**MGAL_10B046898 Protein kinase domain-containing protein in Mytilus galloprovincialis**

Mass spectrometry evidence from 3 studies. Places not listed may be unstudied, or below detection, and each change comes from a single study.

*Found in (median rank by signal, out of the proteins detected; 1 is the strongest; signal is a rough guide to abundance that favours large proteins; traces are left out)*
- gill: no. 840 of 3600 (1 study)
- hemocytes: no. 630 of 1100 (1 study)
- oocytes: no. 1400 of 2700 (1 study)